# OGDHL (2-oxoglutarate dehydrogenase-like, mitochondrial) in Macaca mulatta

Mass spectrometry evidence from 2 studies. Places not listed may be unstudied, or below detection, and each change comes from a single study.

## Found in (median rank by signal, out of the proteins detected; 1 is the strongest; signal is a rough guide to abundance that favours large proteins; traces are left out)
- heart [#210 of 3300 (1 study)]
- skeletal muscle [#400 of 2000 (1 study)]
- thymus [#800 of 6800 (1 study)]
- kidney [#790 of 5900 (1 study)]
- stomach [#850 of 6600 (1 study)]
- hippocampus [#920 of 5800 (1 study)]
- ileocecum [#930 of 5300 (1 study)]
- spleen [#1000 of 6400 (1 study)]
- femoral artery [#790 of 3500 (1 study)]
- frontal pole [#1000 of 6000 (1 study)]
- supramarginal gyrus [#1100 of 6200 (1 study)]
- hypothalamus [#1100 of 6100 (1 study)]
- superior temporal gyrus [#1100 of 6000 (1 study)]
- thyroid gland [#1100 of 5000 (1 study)]
- aortic arch [#1100 of 4800 (1 study)]
- cecum [#1300 of 6500 (1 study)]
- duodenum [#1300 of 5900 (1 study)]
- adrenal gland [#1400 of 7100 (1 study)]
- lung [#1400 of 6200 (1 study)]
- primary visual cortex [#710 of 1200 (1 study)]
- entorhinal cortex [#800 of 1300 (1 study)]
- dorsolateral prefrontal cortex [#740 of 1100 (1 study)]
- carotid artery [#1600 of 4500 (1 study)]
- liver [#2100 of 4900 (1 study)]
- pituitary gland [#3200 of 7200 (1 study)]